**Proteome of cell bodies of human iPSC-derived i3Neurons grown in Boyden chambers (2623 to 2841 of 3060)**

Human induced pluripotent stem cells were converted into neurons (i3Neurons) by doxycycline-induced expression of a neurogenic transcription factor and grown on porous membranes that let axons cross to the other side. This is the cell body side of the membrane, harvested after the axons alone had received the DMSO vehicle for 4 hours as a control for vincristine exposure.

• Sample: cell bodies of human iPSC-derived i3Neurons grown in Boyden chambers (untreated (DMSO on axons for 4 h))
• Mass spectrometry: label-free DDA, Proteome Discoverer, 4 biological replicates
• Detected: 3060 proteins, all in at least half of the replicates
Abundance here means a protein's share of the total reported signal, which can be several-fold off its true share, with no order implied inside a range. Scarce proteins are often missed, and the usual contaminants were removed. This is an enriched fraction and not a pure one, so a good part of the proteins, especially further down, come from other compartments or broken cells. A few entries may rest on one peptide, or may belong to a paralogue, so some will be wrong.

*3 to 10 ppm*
Gene	Accession	Known location
AAAS	Q9NRG9	nucleus and nuclear pore complex
AARS2	Q5JTZ9	mitochondrion
ABCB10	Q9NRK6	mitochondrion
ABCD3	P28288	peroxisome
ABI2	Q9NYB9	cytoplasm and nucleus
ADGRL1	O94910	cell membrane and cell projection
ADGRL3	Q9HAR2	cell membrane and postsynaptic cell membrane
AGFG1	P52594	nucleus and cytoplasmic vesicle
ALG11	Q2TAA5	endoplasmic reticulum
ALG9	Q9H6U8	endoplasmic reticulum
ANKRD13A	Q8IZ07	cell membrane and late endosome
ANKS1A	Q92625	cytoplasm and cell projection
AP3M2	P53677	Golgi and cytoplasmic vesicle membrane
APLP1	P51693	cell membrane and cytoplasm
ARHGEF11	O15085	cytoplasm and membrane
ARMC8	Q8IUR7	nucleus and cytoplasm
ARMH3	Q5T2E6	Golgi and cytoplasm
ARVCF	O00192	cell junction and adherens junction
ASCC3	Q8N3C0	nucleus and cytoplasm
ASRGL1	Q7L266	cytoplasm
ATE1	O95260	nucleus and cytoplasm
ATL2	Q8NHH9	endoplasmic reticulum
ATP6V1G2	O95670	melanosome and cytoplasmic vesicle
ATXN2L	Q8WWM7	membrane and cytoplasm
B3GALT6	Q96L58	Golgi
BAG5	Q9UL15	
BCAR1	P56945	cell junction and focal adhesion
BDH1	Q02338	mitochondrion
BIRC6	Q9NR09	Golgi and endosome
BPGM	P07738	
BPHL	Q86WA6	mitochondrion
BYSL	Q13895	cytoplasm and nucleus
CAMK4	Q16566	cytoplasm and nucleus
CCDC22	O60826	endosome and cytoplasm
CDK5RAP3	Q96JB5	endoplasmic reticulum and cytoplasm
CELF5	Q8N6W0	nucleus and cytoplasm
CEND1	Q8N111	membrane
CEP41	Q9BYV8	cytoplasm and cytoskeleton
CERS6	Q6ZMG9	endoplasmic reticulum
CETN2	P41208	cytoplasm and cytoskeleton
CFAP20	Q9Y6A4	nucleus and cytoplasm
CLIP3	Q96DZ5	cell membrane and cytoplasm
CLSTN3	Q9BQT9	postsynaptic cell membrane and endoplasmic reticulum
COG4	Q9H9E3	cytoplasm and cytosol
CPT1A	P50416	mitochondrion
CPT1C	Q8TCG5	cell projection and dendrite
CTIF	O43310	cytoplasm and perinuclear region
CYP7B1	O75881	endoplasmic reticulum and microsome membrane
DCC	P43146	membrane
DCUN1D1	Q96GG9	nucleus and cytoplasm
DDX50	Q9BQ39	nucleus and nucleolus
DERA	Q9Y315	cytoplasm and cytoplasmic granule
DISP2	A7MBM2	membrane
DNAJA3	Q96EY1	mitochondrion and cytoplasm
DOLPP1	Q86YN1	endoplasmic reticulum
DPAGT1	Q9H3H5	endoplasmic reticulum
DPM1	O60762	endoplasmic reticulum
EDC3	Q96F86	cytoplasm and p-body
EHBP1	Q8NDI1	cytoplasm and membrane
EIF1	P41567	cytoplasm
EIF2B5	Q13144	cytoplasm and cytosol
ESYT2	A0FGR8	cell membrane and endoplasmic reticulum
EXD2	Q9NVH0	mitochondrion and nucleus
FAM210B	Q96KR6	mitochondrion
FAM98A	Q8NCA5	
FUT8	Q9BYC5	Golgi
GAPVD1	Q14C86	membrane and endosome
GGA1	Q9UJY5	Golgi and endosome membrane
GLDC	P23378	mitochondrion
GLMN	Q92990	
GMPPB	Q9Y5P6	cytoplasm
GOLGB1	Q14789	Golgi
GPRIN3	Q6ZVF9	
GPX4	P36969	mitochondrion and cytoplasm
GSTM2	P28161	cytoplasm
GUF1	Q8N442	mitochondrion
GUK1	Q16774	photoreceptor inner segment and cytoplasm
HEATR5B	Q9P2D3	cytoplasm and perinuclear region
HEATR6	Q6AI08	
HERC4	Q5GLZ8	cytoplasm and cytosol
HMBS	P08397	cytoplasm and cytosol
HSD17B7	P56937	endoplasmic reticulum
HTRA2	O43464	mitochondrion and endoplasmic reticulum
IER3IP1	Q9Y5U9	endoplasmic reticulum
IMPDH1	P20839	cytoplasm and nucleus
INPP1	P49441	
ISOC2	Q96AB3	cytoplasm and nucleus
ITGA3	P26006	cell membrane and cell projection
ITM2B	Q9Y287	Golgi and cell membrane
KATNB1	Q9BVA0	cytoplasm and cytoskeleton
KCMF1	Q9P0J7	cytoplasm and late endosome
KDELR1	P24390	Golgi and cytoplasmic vesicle
LNPEP	Q9UIQ6	cell membrane and secreted
MAIP1	Q8WWC4	mitochondrion
MARK1	Q9P0L2	cell membrane and cytoplasm
MARK2	Q7KZI7	cell membrane and cytoplasm
MARK3	P27448	cell membrane and cell projection
MCAM	P43121	membrane
MCAT	Q8IVS2	mitochondrion
MCM5	P33992	nucleus and chromosome
MED23	Q9ULK4	nucleus
MFGE8	Q08431	membrane and secreted
MINDY3	Q9H8M7	nucleus
MPP3	Q13368	cell membrane and apical cell membrane
MPV17L2	Q567V2	membrane and mitochondrion
MTMR7	Q9Y216	cytoplasm and endomembrane system
MXRA7	P84157	membrane
NAV1	Q8NEY1	cytoplasm and cytoskeleton
NDRG3	Q9UGV2	
NDUFB4	O95168	mitochondrion
NGFR	P08138	cell membrane and cytoplasm
NOP2	P46087	nucleus and nucleolus
NOSIP	Q9Y314	cytoplasm and nucleus
NUP188	Q5SRE5	nucleus and nuclear pore complex
NUP50	Q9UKX7	nucleus and nuclear pore complex
NUP85	Q9BW27	nucleus and nuclear pore complex
OSGEP	Q9NPF4	cytoplasm and nucleus
OSTC	Q9NRP0	endoplasmic reticulum and membrane
P4HTM	Q9NXG6	endoplasmic reticulum
PCDHGB6	Q9Y5F9	cell membrane
PDK1	Q15118	mitochondrion
PDPK1	O15530	cytoplasm and nucleus
PHAX	Q9H814	nucleus and nucleoplasm
PI4K2A	Q9BTU6	Golgi and membrane raft
PICK1	Q9NRD5	cytoplasm and perinuclear region
PIGT	Q969N2	endoplasmic reticulum
PIP4K2A	P48426	cell membrane and nucleus
PITPNM1	O00562	cytoplasm and Golgi
PLGRKT	Q9HBL7	cell membrane
PLSCR3	Q9NRY6	mitochondrion and nucleus
PLXNA2	O75051	cell membrane
PNKP	Q96T60	nucleus and chromosome
PODXL2	Q9NZ53	membrane
POLB	P06746	nucleus and cytoplasm
POMK	Q9H5K3	endoplasmic reticulum
PPFIA2	O75334	cytoplasm and cell surface
PPIL1	Q9Y3C6	nucleus
PPP4C	P60510	cytoplasm and nucleus
PRKAG1	P54619	
PRPF38A	Q8NAV1	nucleus
PTK2	Q05397	cell junction and focal adhesion
PWP2	Q15269	nucleus and nucleolus
RAB4A	P20338	membrane and cytoplasm
RAB4B	P61018	cell membrane and early endosome membrane
RABAC1	Q9UI14	cell membrane and cytoplasm
RAD21	O60216	nucleus and chromosome
RAP2A	P10114	midbody and cell projection
RHEB	Q15382	endomembrane system and lysosome
RNF170	Q96K19	endoplasmic reticulum
RNF20	Q5VTR2	nucleus
ROBO2	Q9HCK4	membrane
RPF2	Q9H7B2	nucleus and nucleolus
RPRD1A	Q96P16	nucleus
RRBP1	Q9P2E9	endoplasmic reticulum
RSF1	Q96T23	nucleus
SIAE	Q9HAT2	lysosome and cytoplasm
SKIC2	Q15477	nucleus and cytoplasm
SLC17A8	Q8NDX2	cytoplasmic vesicle and secretory vesicle
SLC18A3	Q16572	cytoplasmic vesicle and secretory vesicle
SLC4A1AP	Q9BWU0	nucleus and cytoplasm
SMARCD2	Q92925	nucleus
SMARCD3	Q6STE5	nucleus
SNF8	Q96H20	cytoplasm and endosome membrane
SNW1	Q13573	nucleus
SNX18	Q96RF0	endomembrane system and endosome membrane
SORBS2	O94875	cytoplasm and perinuclear region
SPAST	Q9UBP0	membrane and endoplasmic reticulum
SPG7	Q9UQ90	mitochondrion
SPOCK1	Q08629	secreted and extracellular space
SPOCK3	Q9BQ16	secreted and extracellular space
SRRM2	Q9UQ35	nucleus
STK32C	Q86UX6	
STX2	P32856	membrane
STX5	Q13190	endoplasmic reticulum and Golgi
SULT4A1	Q9BR01	cytoplasm
SYAP1	Q96A49	cytoplasm and perinuclear region
SYMPK	Q92797	cytoplasm and cytoskeleton
SYNE2	Q8WXH0	nucleus and sarcoplasmic reticulum membrane
TAB1	Q15750	cytoplasm and cytosol
TACC2	O95359	cytoplasm and nucleus
TAGLN2	P37802	
TAMM41	Q96BW9	mitochondrion
TARS3	A2RTX5	cytoplasm and nucleus
TBC1D9B	Q66K14	membrane
TBCC	Q15814	cytoplasm
TCP11L1	Q9NUJ3	
THOC5	Q13769	nucleus and cytoplasm
THOC6	Q86W42	nucleus
TMEM132A	Q24JP5	Golgi and endoplasmic reticulum
TMEM132E	Q6IEE7	membrane
TMTC4	Q5T4D3	membrane and endoplasmic reticulum
TMX2	Q9Y320	endoplasmic reticulum and mitochondrion
TOM1	O60784	cytoplasm and endosome membrane
TOR1A	O14656	endoplasmic reticulum and nucleus
TRAPPC11	Q7Z392	Golgi
TRAPPC5	Q8IUR0	Golgi and endoplasmic reticulum
TRAPPC9	Q96Q05	Golgi and endoplasmic reticulum
TRIM24	O15164	nucleus and cytoplasm
TTBK1	Q5TCY1	cytoplasm
TXNL4A	P83876	nucleus
UBE2I	P63279	nucleus and cytoplasm
UBE3C	Q15386	
UFSP2	Q9NUQ7	endoplasmic reticulum and cytoplasm
UQCC1	Q9NVA1	mitochondrion and cytoplasmic vesicle
VAV2	P52735	
VPS26C	O14972	endosome
WASF2	Q9Y6W5	cytoplasm and cytoskeleton
WDR75	Q8IWA0	nucleus and nucleolus
WTAP	Q15007	nucleus and nucleoplasm
WWP2	O00308	nucleus
XKR4	Q5GH76	cell membrane
XPO6	Q96QU8	nucleus and cytoplasm
YARS2	Q9Y2Z4	mitochondrion
YTHDF2	Q9Y5A9	cytoplasm and cytosol
ZC3H18	Q86VM9	nucleus
ZRANB2	O95218	nucleus
ZYX	Q15942	cytoplasm and cytoskeleton

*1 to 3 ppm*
Gene name	Protein id
SRR	Q9GZT4
XPNPEP3	Q9NQH7